## Sus scrofa NP_001231880.1, leucine-rich repeat-containing protein 59

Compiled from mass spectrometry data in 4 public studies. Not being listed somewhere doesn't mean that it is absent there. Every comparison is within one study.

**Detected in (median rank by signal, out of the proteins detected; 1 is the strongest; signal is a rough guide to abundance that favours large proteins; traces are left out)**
- mandibular alveolar bone | rank 140 of 400 (1 study)
- maxillary alveolar bone | rank 140 of 430 (1 study)
- muscle satellite cells | rank 450 of 2700 (1 study)
- skeletal muscle | rank 1100 of 2100 (1 study)
- skeletal muscle (thigh) | rank 1100 of 1700 (1 study)

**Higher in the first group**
- skeletal muscle of domestic pigs; DMD exon 52 deletion vs wild type, younger than 1 week: quantified only in DMD <1 week (n=4)